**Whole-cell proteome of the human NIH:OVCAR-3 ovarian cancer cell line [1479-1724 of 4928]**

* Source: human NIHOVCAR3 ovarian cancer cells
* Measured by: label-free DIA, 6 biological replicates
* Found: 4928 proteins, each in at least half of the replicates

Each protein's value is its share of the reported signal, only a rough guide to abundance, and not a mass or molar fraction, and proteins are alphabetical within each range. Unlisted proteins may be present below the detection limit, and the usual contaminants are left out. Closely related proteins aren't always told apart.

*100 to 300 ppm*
* H1-0
* HSD17B12
* KPNA4
* RAB12
* SDHA
* THUMPD3
* TPT1
* TRHDE

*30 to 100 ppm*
* ACOT9
* ADAR
* ADPRS
* AFDN
* AGK
* AGTRAP
* AIFM2
* AIP
* AKT2
* ALCAM
* ALDH16A1
* ALDH1A1
* ALDH6A1
* ANKRD17/ANKHD1
* AP3B1
* APPL1
* ARK2N
* ARL2
* ATAD3A
* BCAT2
* BCKDHA
* BOP1
* BPNT1
* BRAT1
* CCDC22
* CDC42
* CDC73
* CDK4
* CHCHD2
* CHCHD3
* CIRBP
* CISD2
* CLDN6
* CLIP1
* CLU
* CLUH
* CPSF3
* CRYZ
* CSTF1
* CTSZ
* CUL3
* CYC1
* CYRIB
* DDX19A/DDX19B
* DDX23
* DDX47
* DIABLO
* DIAPH1
* DLD
* DLGAP5
* DNAJB1
* DNAJC3
* DNAJC9
* DSG2
* DTD1
* DTX3L
* DVL2
* EIF2B3
* EMD
* EMG1
* ENO3
* ENSA
* ERG28
* ESYT1
* EXOC4
* FAM120A
* FCHO2
* FLNC
* FUNDC2
* GALK1
* GBP2
* GCSH
* GLOD4
* GMPPB
* GNG12
* GOLGA4
* GPAA1
* GSS
* HCK
* HDAC1
* HERC4
* HGH1
* HIGD1A
* HINT2
* HYPK
* IMPDH2
* IPO9
* IRF2BPL
* ISOC1
* ISY1
* ITGAV
* ITPA
* JMJD6
* KIAA0930
* LACTB2
* LETM1
* LSM14A
* M6PR
* MAGT1
* MAPK3
* MBNL1
* MDC1
* ME2
* MFN1
* MGMT
* MOV10
* MRPL23
* MRPL24
* MRPL53
* MRPL58
* MRPS16
* MRPS22
* MRTO4
* MTCH1
* NAA25
* NAPA
* NAXE
* NDUFA10
* NDUFA4
* NDUFA9
* NDUFS3
* NECAP2
* NFKB2
* NIF3L1
* NLE1
* NSFL1C
* NUBP2
* NUFIP2
* NUP155
* NUP210
* NUP88
* NXN
* OGT
* OSGEP
* PANK4
* PARD6B
* PARP14
* PCYT1A
* PDCD10
* PDCD11
* PEA15
* PGM2
* PITPNB
* PLBD2
* PLCB3
* PLEKHF2
* PLS1
* PNPO
* POLR1E
* PON2
* PPIF
* PPM1G
* PPP6C
* PPT1
* PRKAG1
* PSMB8
* PSMF1
* PSPC1
* PTPN11
* PYCR3
* RAB13
* RAB4A
* RAB6B
* RABGAP1
* RANBP3
* RBBP9
* RCL1
* RDX
* RELA
* RHEB
* RNASET2
* RNF114
* ROMO1
* RRP1B
* RTCA
* RTF1
* SBDS
* SDC2
* SEC23A
* SEC62
* SELENBP1
* SEPTIN8
* SH3BGRL
* SLC30A1
* SMARCB1
* SMNDC1
* SMS
* SNCG
* SNRPA
* SNX27
* SNX3
* SORD
* SPCS2
* SPCS3
* SPTLC2
* SRP54
* SRSF2
* STAT3
* STEAP4
* SYNE2
* TACO1
* TAF15
* TARDBP
* TBCD
* TENM3
* TFAM
* THEM6
* THOC2
* TIMM13
* TIMP3
* TJP1
* TMCO1
* TMEM11
* TMEM43
* TNC
* TOP2B
* TP53I3
* TPMT
* TRA2A
* TUBB6
* TWF2
* TXNRD2
* UBE2O
* UBXN7
* UFC1
* UNC119B
* USP10
* USP47
* USP7
* UTP18
* UTP4
* VPS13C
* VPS25
* VPS45
* WDR11
* WDR12
* WDR75
* XRCC1